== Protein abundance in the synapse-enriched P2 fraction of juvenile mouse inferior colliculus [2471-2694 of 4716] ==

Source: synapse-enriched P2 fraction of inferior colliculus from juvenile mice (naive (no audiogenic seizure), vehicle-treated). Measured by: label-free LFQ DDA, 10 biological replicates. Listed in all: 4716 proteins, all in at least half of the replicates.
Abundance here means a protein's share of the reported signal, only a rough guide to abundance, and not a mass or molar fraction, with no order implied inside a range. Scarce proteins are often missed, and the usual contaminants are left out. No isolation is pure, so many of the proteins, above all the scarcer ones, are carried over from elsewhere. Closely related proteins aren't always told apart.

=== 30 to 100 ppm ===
- Acp6 Lysophosphatidic acid phosphatase type 6 — usual location: mitochondrion
- Acss2 Acetyl-coenzyme A synthetase, cytoplasmic — usual location: cytoplasm and cytosol
- Adck1 AarF domain-containing protein kinase 1 — usual location: mitochondrion
- Adcy9 Adenylate cyclase type 9 — usual location: cell membrane
- Adss1 Adenylosuccinate synthetase isozyme 1 — usual location: cytoplasm and membrane
- Ahnak2
- Akr1e2 1,5-anhydro-D-fructose reductase — usual location: cytoplasm
- Anapc5 Anaphase-promoting complex subunit 5 — usual location: nucleus and cytoplasm
- Anxa4 Annexin A4 — usual location: zymogen granule membrane
- Apeh Acylamino-acid-releasing enzyme — usual location: cytoplasm
- Arpin Arpin — usual location: cell projection and lamellipodium
- Arxes2/Arxes1 Adipocyte-related X-chromosome expressed sequence 2 — usual location: endoplasmic reticulum
- Asic1 Acid-sensing ion channel 1 — usual location: cell membrane and postsynaptic cell membrane
- Aspa Aspartoacylase — usual location: cytoplasm and nucleus
- Atg3 Ubiquitin-like-conjugating enzyme ATG3 — usual location: cytoplasm
- Atp6v0c V-type proton ATPase 16 kDa proteolipid subunit c — usual location: cytoplasmic vesicle and clathrin-coated vesicle membrane
- Bcas3 BCAS3 microtubule associated cell migration factor — usual location: nucleus and cytoplasm
- Bckdk Branched-chain alpha-ketoacid dehydrogenase kinase — usual location: mitochondrion
- Bcs1l Mitochondrial chaperone BCS1 — usual location: mitochondrion
- Bnip1 Vesicle transport protein SEC20 — usual location: endoplasmic reticulum and mitochondrion
- Bola2 BolA-like protein 2 — usual location: cytoplasm and nucleus
- Bola3 BolA-like protein 3 — usual location: mitochondrion
- Btbd8 BTB/POZ domain-containing protein 8 — usual location: cell projection and axon
- Cbln4 Cerebellin-4 — usual location: secreted and synapse
- Ccdc22 Coiled-coil domain-containing protein 22 — usual location: endosome and cytoplasm
- Ccdc6 Coiled-coil domain-containing protein 6 — usual location: cytoplasm and cytoskeleton
- Cd59a CD59A glycoprotein — usual location: cell membrane and secreted
- Cdc16 Cell division cycle protein 16 homolog
- Cdc42bpb Serine/threonine-protein kinase MRCK beta — usual location: cytoplasm and cell membrane
- Cdh6 Cadherin-6 — usual location: cell membrane
- Cdk5rap3 CDK5 regulatory subunit-associated protein 3 — usual location: endoplasmic reticulum and cytoplasm
- Celsr3 Cadherin EGF LAG seven-pass G-type receptor 3 — usual location: cell membrane
- Cep170b Centrosomal protein of 170 kDa protein B — usual location: cytoplasm and cytoskeleton
- Cept1 Choline/ethanolaminephosphotransferase 1 — usual location: endoplasmic reticulum and nucleus
- Chgb Secretogranin-1 — usual location: secreted
- Chmp1b2 Charged multivesicular body protein 1B2 — usual location: cytoplasm and cytosol
- Cmc1 COX assembly mitochondrial protein homolog — usual location: mitochondrion
- Cnot1 CCR4-NOT transcription complex subunit 1 — usual location: cytoplasm and p-body
- Cnot10 CCR4-NOT transcription complex subunit 10 — usual location: cytoplasm and nucleus
- Col4a2 Collagen alpha-2(IV) chain — usual location: secreted and extracellular space
- Col6a1 Collagen alpha-1(VI) chain — usual location: secreted and extracellular space
- Commd10 COMM domain-containing protein 10 — usual location: cytoplasm and nucleus
- Commd9 COMM domain-containing protein 9 — usual location: nucleus and cytoplasmic vesicle
- Cox20 Cytochrome c oxidase assembly protein COX20, mitochondrial — usual location: mitochondrion
- Cpsf6 Cleavage and polyadenylation specificity factor subunit 6 — usual location: nucleus and nucleoplasm
- Cr1l Complement component receptor 1-like protein — usual location: membrane
- Crkl Crk-like protein
- Csnk2a2 Casein kinase II subunit alpha' — usual location: nucleus and cytoplasm
- Cyria CYFIP-related Rac1 interactor A — usual location: membrane
- D430041D05Rik RIKEN cDNA D430041D05 gene
- Dagla Diacylglycerol lipase-alpha — usual location: cell membrane and cell projection
- Dazap1 DAZ-associated protein 1 — usual location: cytoplasm and nucleus
- Dcaf7 DDB1- and CUL4-associated factor 7 — usual location: cytoplasm and nucleus
- Dgkb Diacylglycerol kinase beta — usual location: postsynaptic cell membrane and cell membrane
- Dguok Deoxyguanosine kinase, mitochondrial — usual location: mitochondrion and cytoplasm
- Dhdh Trans-1,2-dihydrobenzene-1,2-diol dehydrogenase
- Dmac2l ATP synthase subunit s, mitochondrial — usual location: mitochondrion
- Dnajb12 DnaJ homolog subfamily B member 12 — usual location: endoplasmic reticulum and nucleus
- Dnajc10 DnaJ homolog subfamily C member 10 — usual location: endoplasmic reticulum
- Dnajc27 DnaJ homolog subfamily C member 27 — usual location: nucleus
- Drg2 Developmentally-regulated GTP-binding protein 2 — usual location: nucleus and cytoplasm
- Dtna Dystrobrevin alpha — usual location: cytoplasm and synapse
- Ece1 Endothelin-converting enzyme 1 — usual location: cell membrane
- Ehd4 EH domain-containing protein 4 — usual location: early endosome membrane and recycling endosome membrane
- Eif2a Eukaryotic translation initiation factor 2A
- Eif3f Eukaryotic translation initiation factor 3 subunit F — usual location: cytoplasm
- Elfn2 Protein phosphatase 1 regulatory subunit 29 — usual location: membrane
- Emc8 ER membrane protein complex subunit 8 — usual location: endoplasmic reticulum
- Epn2 Epsin-2 — usual location: cytoplasm
- Erlec1 Endoplasmic reticulum lectin 1 — usual location: endoplasmic reticulum
- Ero1a ERO1-like protein alpha — usual location: endoplasmic reticulum and Golgi
- Exoc1 Exocyst complex component 1 — usual location: midbody and midbody ring
- Exoc3 Exocyst complex component 3 — usual location: cytoplasm and perinuclear region
- Fam98a Protein FAM98A
- Far1 Fatty acyl-CoA reductase 1 — usual location: peroxisome
- Flii Protein flightless-1 homolog — usual location: nucleus and cytoplasm
- Fn3k Fructosamine-3-kinase
- Fn3krp Ketosamine-3-kinase
- Fryl FRY like transcription coactivator
- Fubp3 Far upstream element (FUSE) binding protein 3
- Galc Galactocerebrosidase — usual location: lysosome
- Gga3 ADP-ribosylation factor-binding protein GGA3 — usual location: Golgi and endosome membrane
- Gm11214
- Gng10 Guanine nucleotide-binding protein G(I)/G(S)/G(O) subunit gamma-10 — usual location: cell membrane
- Gnpda1 Glucosamine-6-phosphate deaminase 1 — usual location: cytoplasm
- Golgb1 Golgin B1
- Gosr1 Golgi SNAP receptor complex member 1 — usual location: Golgi
- Gprin3 G protein-regulated inducer of neurite outgrowth 3
- Gramd1b Protein Aster-B — usual location: endoplasmic reticulum and cell membrane
- Grcc10 Protein C10 — usual location: cytoplasm
- Gria1 Glutamate receptor
- Gria3 Glutamate receptor 3 — usual location: cell membrane and postsynaptic cell membrane
- Gripap1 GRIP1-associated protein 1 — usual location: early endosome membrane and recycling endosome membrane
- H1-1 Histone H1.1 — usual location: nucleus and chromosome
- H2ac21 Histone H2A type 2-B — usual location: nucleus and chromosome
- Hectd1 E3 ubiquitin-protein ligase HECTD1
- Hnrnph2 Heterogeneous nuclear ribonucleoprotein H2 — usual location: nucleus and nucleoplasm
- Hspa13 Heat shock 70 kDa protein 13 — usual location: microsome and endoplasmic reticulum
- Ilf3 Interleukin enhancer-binding factor 3 — usual location: nucleus and nucleolus
- Impdh2 Inosine-5'-monophosphate dehydrogenase 2 — usual location: cytoplasm and nucleus
- Itga6 Integrin alpha-6 — usual location: cell membrane
- Kank4 KN motif and ankyrin repeat domain-containing protein 4 — usual location: cytoplasm
- Kcna1 Potassium voltage-gated channel subfamily A member 1 — usual location: cell membrane and cell projection
- Kcnab3 Voltage-gated potassium channel subunit beta-3 — usual location: cytoplasm
- Kidins220 Kinase D-interacting substrate of 220 kDa
- Kif3a Kinesin-like protein KIF3A — usual location: cytoplasm and cytoskeleton
- Kif3b Kinesin-like protein KIF3B — usual location: cytoplasm and cytoskeleton
- Kit Mast/stem cell growth factor receptor Kit — usual location: cell membrane and cytoplasm
- Kpna4 Importin subunit alpha-3 — usual location: cytoplasm and nucleus
- Larp1 La-related protein 1 — usual location: cytoplasm and cytoplasmic granule
- Lgalsl Galectin-related protein
- Lman2 Vesicular integral-membrane protein VIP36 — usual location: Golgi
- Lmnb1 Lamin-B1 — usual location: nucleus
- Lmtk3 Serine/threonine-protein kinase LMTK3 — usual location: membrane and cell projection
- Lpgat1 Acyl-CoA:lysophosphatidylglycerol acyltransferase 1 — usual location: endoplasmic reticulum
- Lsm14a Protein LSM14 homolog A — usual location: cytoplasm and p-body
- Lsm7 U6 snRNA-associated Sm-like protein LSm7 — usual location: nucleus
- Lyplal1 Lysophospholipase-like protein 1 — usual location: cytoplasm and cytosol
- Mark3 MAP/microtubule affinity-regulating kinase 3 — usual location: cell membrane and cell projection
- Matn4 Matrilin-4 — usual location: secreted
- Mcee Methylmalonyl-CoA epimerase, mitochondrial — usual location: mitochondrion
- Mdga2 MAM domain-containing glycosylphosphatidylinositol anchor protein 2 — usual location: cell membrane
- Mgll Monoglyceride lipase — usual location: cytoplasm and cytosol
- Mri1 Methylthioribose-1-phosphate isomerase — usual location: cytoplasm and nucleus
- Mrpl37 Large ribosomal subunit protein mL37 — usual location: mitochondrion
- Mrpl41 Large ribosomal subunit protein mL41 — usual location: mitochondrion
- Mrpl53 Large ribosomal subunit protein mL53 — usual location: mitochondrion
- Mrps27 Small ribosomal subunit protein mS27 — usual location: cytoplasm and mitochondrion
- Mrps30 Large ribosomal subunit protein mL65 — usual location: mitochondrion
- Mtmr9 Myotubularin-related protein 9 — usual location: cytoplasm and cell projection
- Naa11 N-alpha-acetyltransferase 11 — usual location: cytoplasm and nucleus
- Naa25 N-alpha-acetyltransferase 25, NatB auxiliary subunit — usual location: cytoplasm
- Ndel1 Nuclear distribution protein nudE-like 1 — usual location: cytoplasm and cytoskeleton
- Ndufaf4 NADH dehydrogenase [ubiquinone] 1 alpha subcomplex assembly factor 4 — usual location: mitochondrion and membrane
- Nherf2 Na(+)/H(+) exchange regulatory cofactor NHE-RF2 — usual location: endomembrane system and nucleus
- Npy Pro-neuropeptide Y — usual location: secreted and cytoplasmic vesicle
- Nsg1 Neuronal vesicle trafficking-associated protein 1 — usual location: membrane and Golgi
- Nucks1 Nuclear ubiquitous casein and cyclin-dependent kinase substrate 1 — usual location: nucleus and chromosome
- Nudt7 Peroxisomal coenzyme A diphosphatase NUDT7 — usual location: peroxisome
- Opa3 Optic atrophy 3 protein homolog — usual location: mitochondrion
- Opalin Opalin — usual location: cell membrane
- Oxa1l Mitochondrial inner membrane protein OXA1L — usual location: mitochondrion
- Oxsr1 Serine/threonine-protein kinase OSR1 — usual location: cytoplasm
- Pars2 Probable proline--tRNA ligase, mitochondrial — usual location: mitochondrion
- Pcdh7 Protocadherin 7
- Pck2 Phosphoenolpyruvate carboxykinase [GTP], mitochondrial — usual location: mitochondrion
- Pcm1 Pericentriolar material 1 protein — usual location: cytoplasm and cytoskeleton
- Pde8b High affinity cAMP-specific and IBMX-insensitive 3',5'-cyclic phosphodiesterase 8B
- Pepd Xaa-Pro dipeptidase
- Pgrmc2 Membrane-associated progesterone receptor component 2 — usual location: membrane and nucleus
- Pgs1 CDP-diacylglycerol--glycerol-3-phosphate 3-phosphatidyltransferase, mitochondrial — usual location: mitochondrion
- Pigs GPI-anchor transamidase component PIGS — usual location: endoplasmic reticulum
- Plbd2 Putative phospholipase B-like 2 — usual location: lysosome
- Plcd1 1-phosphatidylinositol 4,5-bisphosphate phosphodiesterase delta-1
- Plcxd2 PI-PLC X domain-containing protein 2 — usual location: nucleus
- Ppp1r12a Protein phosphatase 1 regulatory subunit 12A — usual location: cytoplasm and cytoskeleton
- Prex1 Phosphatidylinositol 3,4,5-trisphosphate-dependent Rac exchanger 1 protein — usual location: cytoplasm and cytosol
- Prpsap2 Phosphoribosyl pyrophosphate synthase-associated protein 2
- Prrc2a Protein PRRC2A — usual location: cytoplasm and nucleus
- Prrt3 Proline-rich transmembrane protein 3 — usual location: membrane
- Psd PH and SEC7 domain-containing protein 1 — usual location: cell membrane and cell projection
- Psmd9 26S proteasome non-ATPase regulatory subunit 9
- Ptn Pleiotrophin — usual location: secreted
- Ptpn23 Tyrosine-protein phosphatase non-receptor type 23 — usual location: nucleus and cytoplasm
- Q91V76 Ester hydrolase C11orf54 homolog — usual location: nucleus and cytoplasm
- Qrsl1 Glutamyl-tRNA(Gln) amidotransferase subunit A, mitochondrial — usual location: mitochondrion
- Rab33b Ras-related protein Rab-33B — usual location: Golgi and preautophagosomal structure membrane
- Rabl6 Rab-like protein 6 — usual location: nucleus and cytoplasm
- Rangap1 Ran GTPase-activating protein 1 — usual location: cytoplasm and nucleus
- Rap1gap2 Rap1 GTPase-activating protein 2 — usual location: cytoplasm
- Rasa3 Ras GTPase-activating protein 3
- Rasgrf1 Ras-specific guanine nucleotide-releasing factor 1
- Rbfox3 RNA binding protein fox-1 homolog 3 — usual location: nucleus and cytoplasm
- Rbm8a RNA-binding protein 8A — usual location: nucleus and cytoplasm
- Rbmxl1 RNA binding motif protein, X-linked-like-1 — usual location: nucleus
- Rnpep Aminopeptidase B — usual location: secreted
- Rps6ka1 Ribosomal protein S6 kinase alpha-1 — usual location: nucleus and cytoplasm
- Rptor Regulatory-associated protein of mTOR — usual location: cytoplasm and lysosome
- Rsu1 Ras suppressor protein 1
- Ruvbl1 RuvB-like 1 — usual location: nucleus and nucleoplasm
- Sacs Sacsin — usual location: cytoplasm
- Sbf1 Myotubularin-related protein 5 — usual location: cytoplasm and perinuclear region
- Sec24b SEC24 homolog B, COPII coat complex component
- Sec24c SEC24 homolog C, COPII coat complex component
- Sema4a Semaphorin-4A — usual location: cell membrane
- Sema4d Semaphorin-4D — usual location: cell membrane
- Setd3 Actin-histidine N-methyltransferase — usual location: cytoplasm and nucleus
- Setd7 Histone-lysine N-methyltransferase SETD7 — usual location: nucleus and chromosome
- Slc44a1 Choline transporter-like protein 1 — usual location: cell membrane and mitochondrion
- Smim12 Small integral membrane protein 12 — usual location: membrane
- Snap29 Synaptosomal-associated protein 29 — usual location: cytoplasm and Golgi
- Snrpb/Snrpn Small nuclear ribonucleoprotein-associated protein B — usual location: cytoplasm and cytosol
- Snu13 NHP2-like protein 1 — usual location: nucleus and nucleolus
- Snx30 Sorting nexin-30 — usual location: early endosome membrane
- Sorcs2 VPS10 domain-containing receptor SorCS2 — usual location: cell membrane and cell projection
- Spock2 Testican-2 — usual location: secreted and extracellular space
- Srr Serine racemase
- Srsf7 Serine/arginine-rich splicing factor 7 — usual location: nucleus and cytoplasm
- Syt11 Synaptotagmin-11 — usual location: cytoplasmic vesicle membrane and perikaryon
- Syt6 Synaptotagmin-6 — usual location: cytoplasmic vesicle and secretory vesicle
- Tecpr1 Tectonin beta-propeller repeat-containing protein 1 — usual location: cytoplasmic vesicle and autophagosome membrane
- Thsd7a Thrombospondin type-1 domain-containing protein 7A — usual location: cell membrane and cell projection
- Timm8b Mitochondrial import inner membrane translocase subunit Tim8 B — usual location: mitochondrion
- Tjp2 Tight junction protein 2 — usual location: cell junction and adherens junction
- Tln1 Talin-1 — usual location: cell projection and ruffle membrane
- Tmed8 Protein TMED8
- Tmem9b Transmembrane protein 9B — usual location: lysosome and early endosome membrane
- Tmx1 Thioredoxin-related transmembrane protein 1 — usual location: endoplasmic reticulum and mitochondrion
- Tomm6 Mitochondrial import receptor subunit TOM6 homolog — usual location: mitochondrion
- Trappc11 Trafficking protein particle complex subunit 11 — usual location: Golgi
- Trappc9 Trafficking protein particle complex subunit 9 — usual location: Golgi and endoplasmic reticulum
- Trio Triple functional domain protein — usual location: cytoplasm and cell projection
- Trnt1 CCA tRNA nucleotidyltransferase 1, mitochondrial — usual location: mitochondrion and cytoplasm
- Ttc1 Tetratricopeptide repeat protein 1
- Tusc3 Dolichyl-diphosphooligosaccharide--protein glycosyltransferase subunit TUSC3 — usual location: endoplasmic reticulum
- Vps41 Vacuolar protein sorting-associated protein 41 homolog — usual location: endosome membrane and late endosome membrane
- Vwa5a von Willebrand factor A domain-containing protein 5A
- Vwa8 von Willebrand factor A domain-containing protein 8 — usual location: mitochondrion
- Wdr20 WD repeat-containing protein 20
- Wdr45b WD repeat domain phosphoinositide-interacting protein 3 — usual location: preautophagosomal structure and lysosome
- Xpo7 Exportin-7 — usual location: cytoplasm and nucleus
- Yars2 Tyrosine--tRNA ligase, mitochondrial — usual location: mitochondrion
- Ybx3 Y-box-binding protein 3 — usual location: cytoplasm and nucleus
- Ythdf2 YTH domain-containing family protein 2 — usual location: cytoplasm and cytosol